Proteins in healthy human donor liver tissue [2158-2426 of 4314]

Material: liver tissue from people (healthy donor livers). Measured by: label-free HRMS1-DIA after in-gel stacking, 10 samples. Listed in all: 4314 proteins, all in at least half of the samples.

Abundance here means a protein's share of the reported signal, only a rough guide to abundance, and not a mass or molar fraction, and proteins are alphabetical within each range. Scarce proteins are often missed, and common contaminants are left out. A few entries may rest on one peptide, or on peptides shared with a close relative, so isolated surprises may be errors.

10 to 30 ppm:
ABCB11 (Bile salt export pump); ABCB7 (Iron-sulfur clusters transporter ABCB7, mitochondrial); ABCB8 (Mitochondrial potassium channel ATP-binding subunit); ABCF3 (ATP-binding cassette sub-family F member 3); ACMSD (2-amino-3-carboxymuconate-6-semialdehyde decarboxylase); ACTL6A (Actin-like protein 6A); ACYP2 (Acylphosphatase-2); ADD1 (Alpha-adducin); ADPRS (ADP-ribosylhydrolase ARH3); ADSS2 (Adenylosuccinate synthetase isozyme 2); AGPAT5 (1-acyl-sn-glycerol-3-phosphate acyltransferase epsilon); AKT2 (RAC-beta serine/threonine-protein kinase); ALYREF (THO complex subunit 4); ANP32E (Acidic leucine-rich nuclear phosphoprotein 32 family member E); ANXA9 (Annexin A9); APOL3 (Apolipoprotein L3); APOO (MICOS complex subunit MIC26); ARFGAP2 (ADP-ribosylation factor GTPase-activating protein 2); ARFGEF2 (Brefeldin A-inhibited guanine nucleotide-exchange protein 2); ARFIP1 (Arfaptin-1); ARHGEF10L (Rho guanine nucleotide exchange factor 10-like protein); ARL3 (ADP-ribosylation factor-like protein 3); ARMC1 (Armadillo repeat-containing protein 1); ASB9 (Ankyrin repeat and SOCS box protein 9); ASPG (60 kDa lysophospholipase); ATG3 (Ubiquitin-like-conjugating enzyme ATG3).
ATP2B4 (Plasma membrane calcium-transporting ATPase 4); ATP6V0D1 (V-type proton ATPase subunit d 1); ATP6V1H (V-type proton ATPase subunit H); B4GALT1 (Beta-1,4-galactosyltransferase 1); BCAP29 (B-cell receptor-associated protein 29); BCAT2 (Branched-chain-amino-acid aminotransferase, mitochondrial); BRIX1 (Ribosome biogenesis protein BRX1 homolog); BROX (BRO1 domain-containing protein BROX); BSG (Basigin); BTF3 (Transcription factor BTF3); BUB3 (Mitotic checkpoint protein BUB3); C4B (Complement C4-B); CALU (Calumenin); CARM1 (Histone-arginine methyltransferase CARM1); CAST (Calpastatin); CCDC22 (Coiled-coil domain-containing protein 22); CERS4 (Ceramide synthase 4); CGNL1 (Cingulin-like protein 1); CHID1 (Chitinase domain-containing protein 1); CHMP2A (Charged multivesicular body protein 2a); CLPB (Mitochondrial disaggregase); CLU (Clusterin); COPS7A (COP9 signalosome complex subunit 7a); COX6B1 (Cytochrome c oxidase subunit 6B1); COX7B (Cytochrome c oxidase subunit 7B, mitochondrial); CPVL (Probable serine carboxypeptidase CPVL).
CRADD (Death domain-containing protein CRADD); CREG1 (Protein CREG1); CRELD1 (Protein disulfide isomerase CRELD1); CRKL (Crk-like protein); CRYAB (Alpha-crystallin B chain); CSK (Tyrosine-protein kinase CSK); CSNK1A1 (Casein kinase I isoform alpha); CTPS1 (CTP synthase 1); CUL2 (Cullin-2); CYBC1 (Cytochrome b-245 chaperone 1); CYP2A7 (Cytochrome P450 2A7); DCAF8 (DDB1- and CUL4-associated factor 8); DCTD (Deoxycytidylate deaminase); DDC (Aromatic-L-amino-acid decarboxylase); DGUOK (Deoxyguanosine kinase, mitochondrial); DHX29 (ATP-dependent RNA helicase DHX29); DMAC2L (ATP synthase subunit s, mitochondrial); DNAJB1 (DnaJ homolog subfamily B member 1); DNAJC7 (DnaJ homolog subfamily C member 7); DPP4 (Dipeptidyl peptidase 4); DPYSL3 (Dihydropyrimidinase-related protein 3); DRG2 (Developmentally-regulated GTP-binding protein 2); EDF1 (Endothelial differentiation-related factor 1); EEA1 (Early endosome antigen 1); ELMOD2 (ELMO domain-containing protein 2); ELOC (Elongin-C).
ENDOD1 (Endonuclease domain-containing 1 protein); ERAP2 (Endoplasmic reticulum aminopeptidase 2); ERH (Enhancer of rudimentary homolog); ETFRF1 (Electron transfer flavoprotein regulatory factor 1); F12 (Coagulation factor XII); F7 (Coagulation factor VII); FAM111B (Serine protease FAM111B); FAM98B (Protein FAM98B); FCSK (L-fucose kinase); FHIP2A (FHF complex subunit HOOK interacting protein 2A); FKBP8 (Peptidyl-prolyl cis-trans isomerase FKBP8); FN3KRP (Ketosamine-3-kinase); FOLR2 (Folate receptor beta); FOXRED1 (FAD-dependent oxidoreductase domain-containing protein 1); GBA1 (Lysosomal acid glucosylceramidase); GCA (Grancalcin); GCLM (Glutamate--cysteine ligase regulatory subunit); GLRX (Glutaredoxin-1); GOLT1A (Vesicle transport protein GOT1A); GORASP2 (Golgi reassembly-stacking protein 2); GOSR1 (Golgi SNAP receptor complex member 1); GTF2I (General transcription factor II-I); HDGFL2 (Hepatoma-derived growth factor-related protein 2); HGH1 (Protein HGH1 homolog); HK1 (Hexokinase-1); HK3 (Hexokinase-3).
HMBS (Porphobilinogen deaminase); HNRNPA0 (Heterogeneous nuclear ribonucleoprotein A0); HRG (Histidine-rich glycoprotein); HSD17B14 (L-fucose dehydrogenase); HSPG2 (Basement membrane-specific heparan sulfate proteoglycan core protein); HTRA2 (Serine protease HTRA2, mitochondrial); HYI (Putative hydroxypyruvate isomerase); IDNK (Probable gluconokinase); IGHG2 (Immunoglobulin heavy constant gamma 2); IGSF8 (Immunoglobulin superfamily member 8); INPP1 (Inositol polyphosphate 1-phosphatase); IRGQ (Immunity-related GTPase family Q protein); ITGA5 (Integrin alpha-5); KDELR2 (ER lumen protein-retaining receptor 2); KIF5B (Kinesin-1 heavy chain); KPNA3 (Importin subunit alpha-4); KSR1 (Kinase suppressor of Ras 1); L3HYPDH (Trans-3-hydroxy-L-proline dehydratase); LAMP1 (Lysosome-associated membrane glycoprotein 1); LANCL2 (LanC-like protein 2); LGALS9 (Galectin-9); LGMN (Legumain); LIME1 (Lck-interacting transmembrane adapter 1); LMF2 (Lipase maturation factor 2); LSM2 (U6 snRNA-associated Sm-like protein LSm2); LYZ (Lysozyme C).
MAN2C1 (Alpha-mannosidase 2C1); MARCHF5 (E3 ubiquitin-protein ligase MARCHF5); MBNL1 (Muscleblind-like protein 1); MBOAT7 (Membrane-bound acylglycerophosphatidylinositol O-acyltransferase MBOAT7); MCM2 (DNA replication licensing factor MCM2); MFF (Mitochondrial fission factor); MIA3 (Transport and Golgi organization protein 1 homolog); MNDA (Myeloid cell nuclear differentiation antigen); MRPL2 (Large ribosomal subunit protein uL2m); MRPL22 (Large ribosomal subunit protein uL22m); MRPL38 (Large ribosomal subunit protein mL38); MRPL49 (Large ribosomal subunit protein mL49); MRPS16 (Small ribosomal subunit protein bS16m); MRPS22 (Small ribosomal subunit protein mS22); MRPS30 (Large ribosomal subunit protein mL65); MT-CO3 (Cytochrome c oxidase subunit 3); MT-ND6 (NADH-ubiquinone oxidoreductase chain 6); MTIF2 (Translation initiation factor IF-2, mitochondrial); MTM1 (Myotubularin); MX2 (Interferon-induced GTP-binding protein Mx2); MYL9 (Myosin regulatory light polypeptide 9); MYO6 (Unconventional myosin-VI); NARS2 (Asparaginyl-tRNA synthetase); NDUFAF7 (Protein arginine methyltransferase NDUFAF7, mitochondrial); NDUFS4 (NADH dehydrogenase [ubiquinone] iron-sulfur protein 4, mitochondrial); NECTIN2 (Nectin-2).
NEDD4L (E3 ubiquitin-protein ligase NEDD4-like); NFIA (Nuclear factor 1 A-type); NFIC (Nuclear factor 1 C-type); NIF3L1 (NIF3-like protein 1); NUDT16 (U8 snoRNA-decapping enzyme); NUDT9 (ADP-ribose pyrophosphatase, mitochondrial); OGFR (Opioid growth factor receptor); ORMDL3 (ORM1-like protein 3); OSBPL9 (Oxysterol-binding protein-related protein 9); PAFAH1B3 (Platelet-activating factor acetylhydrolase IB subunit alpha1); PARS2 (Probable proline--tRNA ligase, mitochondrial); PEMT (Phosphatidylethanolamine N-methyltransferase); PFKFB1 (6-phosphofructo-2-kinase/fructose-2,6-bisphosphatase 1); PFN2 (Profilin-2); PHPT1 (14 kDa phosphohistidine phosphatase); PHYHD1 (Phytanoyl-CoA dioxygenase domain-containing protein 1); PISD (Phosphatidylserine decarboxylase proenzyme, mitochondrial); PLSCR1 (Phospholipid scramblase 1); PNPT1 (Polyribonucleotide nucleotidyltransferase 1, mitochondrial); PPID (Peptidyl-prolyl cis-trans isomerase D); PPP4C (Serine/threonine-protein phosphatase 4 catalytic subunit); PPT1 (Palmitoyl-protein thioesterase 1); PRAF2 (PRA1 family protein 2); PRKACA (cAMP-dependent protein kinase catalytic subunit alpha); PRPF40A (Pre-mRNA-processing factor 40 homolog A); PSMB10 (Proteasome subunit beta type-10).
PTER (N-acetyltaurine hydrolase); PTP4A1 (Protein tyrosine phosphatase type IVA 1); PYCR3 (Pyrroline-5-carboxylate reductase 3); QTRT2 (Queuine tRNA-ribosyltransferase accessory subunit 2); RAB4A (Ras-related protein Rab-4A); RABGGTB (Geranylgeranyl transferase type-2 subunit beta); RABIF (Guanine nucleotide exchange factor MSS4); RAD23A (UV excision repair protein RAD23 homolog A); RECQL (ATP-dependent DNA helicase Q1); REXO2 (Oligoribonuclease, mitochondrial); RHEB (GTP-binding protein Rheb); RHOB (Rho-related GTP-binding protein RhoB); RHOG (Rho-related GTP-binding protein RhoG); RHOT2 (Mitochondrial Rho GTPase 2); RNASE3 (Eosinophil cationic protein); RNF213 (E3 ubiquitin-protein ligase RNF213); RP2 (Protein XRP2); RPL22L1 (Ribosomal protein eL22-like); RPRD1B (Regulation of nuclear pre-mRNA domain-containing protein 1B); RPS23 (Small ribosomal subunit protein uS12); RTCA (RNA 3'-terminal phosphate cyclase); RUVBL2 (RuvB-like 2); S100A6 (Protein S100-A6); SART3 (Spliceosome associated factor 3, U4/U6 recycling protein); SCAMP3 (Secretory carrier-associated membrane protein 3); SEC16A (Protein transport protein Sec16A).
SEH1L (Nucleoporin SEH1); SERPIND1 (Heparin cofactor 2); SF3A2 (Splicing factor 3A subunit 2); SF3B6 (Splicing factor 3B subunit 6); SH2D4A (SH2 domain-containing protein 4A); SH3BGRL (Adapter SH3BGRL); SHTN1 (Shootin-1); SLC16A1 (Monocarboxylate transporter 1); SLC16A2 (Monocarboxylate transporter 8); SLC19A3 (Thiamine transporter 2); SLC25A22 (Mitochondrial glutamate carrier 1); SLC30A7 (Zinc transporter 7); SLC31A1 (High affinity copper uptake protein 1); SLC38A3 (Sodium-coupled neutral amino acid transporter 3); SLC6A12 (Sodium- and chloride-dependent betaine transporter); SMAP2 (Stromal membrane-associated protein 2); SNF8 (Vacuolar-sorting protein SNF8); SNX12 (Sorting nexin-12); SORBS1 (Sorbin and SH3 domain-containing protein 1); SPCS1 (Signal peptidase complex subunit 1); SQLE (Squalene monooxygenase); SRP14 (Signal recognition particle 14 kDa protein); SRSF6 (Serine/arginine-rich splicing factor 6); TAPBP (Tapasin); TBC1D15 (TBC1 domain family member 15); TBC1D17 (TBC1 domain family member 17).
TBC1D23 (TBC1 domain family member 23); TBC1D24 (TBC1 domain family member 24); TBCA (Tubulin-specific chaperone A); TBCB (Tubulin-folding cofactor B); TBCD (Tubulin-specific chaperone D); TFB1M (Dimethyladenosine transferase 1, mitochondrial); TFR2 (Transferrin receptor protein 2); TFRC (Transferrin receptor protein 1); THY1 (Thy-1 membrane glycoprotein); TK2 (Thymidine kinase 2, mitochondrial); TMEM176A (Transmembrane protein 176A); TMEM192 (Transmembrane protein 192); TMEM214 (Transmembrane protein 214); TMOD3 (Tropomodulin-3); TMX4 (Thioredoxin-related transmembrane protein 4); TNPO2 (Transportin-2); TNS2 (Tensin-2); TPRKB (EKC/KEOPS complex subunit TPRKB); TTN (Titin); TTR (Transthyretin); TUBA3C/TUBA3D (Tubulin alpha-3C chain); TUBG1/TUBG2 (Tubulin gamma-1 chain); UBE2I (SUMO-conjugating enzyme UBC9); UBE2J1 (Ubiquitin-conjugating enzyme E2 J1); UBE4A (Ubiquitin conjugation factor E4 A); UBLCP1 (Ubiquitin-like domain-containing CTD phosphatase 1).
UFD1 (Ubiquitin recognition factor in ER-associated degradation protein 1); VIL1 (Villin-1); VPS26A (Vacuolar protein sorting-associated protein 26A); VPS35L (VPS35 endosomal protein-sorting factor-like); VPS45 (Vacuolar protein sorting-associated protein 45); YARS2 (Tyrosine--tRNA ligase, mitochondrial); YES1 (Tyrosine-protein kinase Yes); YKT6 (Synaptobrevin homolog YKT6); ZC3HAV1 (Zinc finger CCCH-type antiviral protein 1).